Fam136a (Protein FAM136A), Rattus norvegicus

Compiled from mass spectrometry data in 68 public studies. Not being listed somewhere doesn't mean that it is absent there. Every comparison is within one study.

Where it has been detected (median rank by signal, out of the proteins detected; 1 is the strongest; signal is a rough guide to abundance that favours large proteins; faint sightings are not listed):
- spermatocytes — #410 of 4300 (1 study)
- spermatids — #530 of 4200 (1 study)
- glomerulus — #700 of 6200 (1 study)
- Sertoli cells — #700 of 4400 (1 study)
- kidney tubules — #880 of 5900 (1 study)
- atrial cardiomyocytes — #780 of 4400 (1 study)
- lateral septum — #920 of 3800 (1 study)
- testis — #920 of 3000 (4 studies, 810 to 1100)
- NR8383 macrophages — #640 of 1300 (1 study)
- bone marrow mesenchymal stromal cells — #1500 of 7300 (1 study)
- visual cortex — #820 of 1900 (1 study)
- kidney — #1400 of 5100 (5 studies, 1300 to 1700)
- cerebral cortex — #1400 of 3900 (1 study)
- heart — #1500 of 4100 (10 studies, middle half 1100 to 2200)
- cortical neurons — #1600 of 4700 (1 study)
- hippocampus — #1600 of 4800 (7 studies, 960 to 2300)
- C6 cells — #880 of 1300 (1 study)
- spleen — #1200 of 2600 (1 study)
- NR8383 cells — #1500 of 3700 (2 studies, 600 to 2500)
- PC12 cells — #1600 of 3700 (2 studies, 1200 to 1900)
- cardiomyocytes — #1500 of 3500 (2 studies, 1300 to 1800)
- right ventricle — #1900 of 5300 (1 study)
- medial amygdala — #1800 of 4500 (1 study)
- brain — #1600 of 3400 (6 studies, 1400 to 2600)
- nucleus accumbens — #2100 of 5900 (2 studies, 1600 to 2600)
- neocortex — #1600 of 3300 (1 study)
- medial prefrontal cortex — #1900 of 4500 (1 study)
- astrocytes — #1700 of 3700 (1 study)
- liver — #1600 of 3300 (12 studies, middle half 1200 to 1700)
- heart primordium — #2500 of 7200 (1 study)
- primitive heart tube — #2500 of 7100 (1 study)
- neurointermediate lobe of pituitary — #2600 of 7400 (2 studies, 2200 to 3000)
- left ventricle — #2300 of 5400 (1 study)
- right atrium — #2400 of 5700 (1 study)
- left atrium — #2500 of 5600 (1 study)
- heart left ventricle — #2000 of 3600 (2 studies, 1600 to 2400)
- RCS cells — #2000 of 3400 (1 study)
- submandibular gland — #2400 of 4700 (1 study)
- INS-1 832/13 cells — #2100 of 3200 (1 study)
- frontal cortex — #2800 of 5800 (2 studies, 1600 to 4100)
- skeletal muscle — #2200 of 3400 (1 study)
- INS-1 cells — #2700 of 4600 (1 study)
- lung — #2900 of 5100 (3 studies, 1800 to 3000)
- spinal cord — #3300 of 6200 (3 studies, 3100 to 4200)
- INS-1E cells — #6400 of 10000 (1 study)

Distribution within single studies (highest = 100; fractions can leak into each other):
- liver 100, testis 74, heart 48, brain 33, down to lung 14
- testis 100, kidney 75, skeletal muscle 28, lung 19

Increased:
- angiotumoroid (tumor cells plus microvascular fragments) vs microvascular fragment spheroid [angiotumoroids of primary rat breast tumor cells co-cultured with adipose-derived microvascular fragments in low-attachment culture vs spheroids of rat adipose-derived microvascular fragments grown in low-attachment culture]: 1.5x (n=4)
- 3 days of differentiation vs undifferentiated myoblasts [membrane-enriched fraction of rat L6 myoblast cell line differentiated into myotubes]: 1.7x (n=3)
- 7-day myotubes vs undifferentiated myoblasts [membrane-enriched fraction of rat L6 myoblast cell line differentiated into myotubes]: 1.9x (n=3)
- Torin1 vs untreated, wild type [rat RCS chondrosarcoma cells]: 1.9x (n=4)

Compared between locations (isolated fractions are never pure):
- brain vs liver [Rattus norvegicus]: 1.9x lower (n=3)
- defect callus with scaffold vs contralateral bone, diabetic rats, 21 days [femoral bone tissue of rats]: 2x higher (n=4)
- kidney vs lung [Rattus norvegicus]: 2.4x higher (n=8, technical repeats)
- kidney vs liver [Rattus norvegicus]: 2x lower (n=3)
- liver vs brain [Rattus norvegicus]: 2.8x higher (n=8, technical repeats)
- lung vs kidney [Rattus norvegicus]: 4.2x lower (n=4)
- skeletal muscle vs liver, both fresh frozen [Rattus norvegicus]: 1.9x lower (n=4)
- right atrium vs right ventricle [heart tissue of rats]: 1.6x lower (n=3)
- skeletal muscle vs heart [Rattus norvegicus]: 2.1x lower (n=8, technical repeats)
- leg muscle vs kidney [Rattus norvegicus]: 2.5x lower (n=4)
- testis vs liver, both fresh frozen [Rattus norvegicus]: 2.1x higher (n=4)